== anxa4 – Annexin in Danio rerio ==

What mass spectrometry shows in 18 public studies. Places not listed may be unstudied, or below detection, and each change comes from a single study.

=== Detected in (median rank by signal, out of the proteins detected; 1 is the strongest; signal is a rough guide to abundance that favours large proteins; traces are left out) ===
  larval trunk — rank 45 of 5700 (1 study)
  gastrointestinal tract — rank 33 of 1700 (1 study)
  PAC2 cells — rank 150 of 6400 (1 study)
  gut — rank 59 of 480 (1 study)
  liver — rank 180 of 3000 (2 studies, 93 to 260)
  testis — rank 130 of 1100 (1 study)
  atrium — rank 300 of 5300 (1 study)
  eye — rank 190 of 1700 (2 studies, 180 to 190)
  sperm — rank 330 of 4700 (1 study)
  ventricle — rank 350 of 5000 (1 study)
  larva — rank 310 of 1300 (1 study)
  endothelial cells — rank 390 of 2000 (1 study)
  heart atrium — rank 290 of 830 (1 study)
  embryo — rank 670 of 2700 (2 studies, 460 to 890)
  heart — rank 540 of 1200 (1 study)

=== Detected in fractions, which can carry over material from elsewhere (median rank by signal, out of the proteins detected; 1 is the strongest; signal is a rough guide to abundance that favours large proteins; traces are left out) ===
  lens, cortex — rank 170 of 1600 (1 study)
  lens, nucleus — rank 180 of 1500 (1 study)

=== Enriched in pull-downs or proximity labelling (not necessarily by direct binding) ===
  half-decellularized vs native whole ventricles [ventricles of adult zebrafish hearts]: 2.1x (n=3)